Title: CG45078, Uncharacterized protein CG45078, Drosophila melanogaster

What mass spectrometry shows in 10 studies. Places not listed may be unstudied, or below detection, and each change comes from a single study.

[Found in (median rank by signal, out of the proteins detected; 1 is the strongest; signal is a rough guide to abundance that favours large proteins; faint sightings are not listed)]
• prepupa; rank 200 of 6900 (1 study)
• female reproductive tract; rank 430 of 1700 (1 study)
• larva; rank 860 of 5100 (2 studies, 270 to 1500)
• whole body; rank 1500 of 4900 (2 studies, 860 to 2000)
• head; rank 1900 of 4600 (4 studies, 390 to 2500)
• testis; rank 2700 of 5700 (1 study)

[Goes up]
• P. entomophila infection (16 h) vs uninfected — dissected guts of adult male Drosophila melanogaster — 1.5-fold (n=5)
• P. entomophila infection (16 h) vs uninfected — dissected guts of adult female Drosophila melanogaster — 2.5-fold (n=5)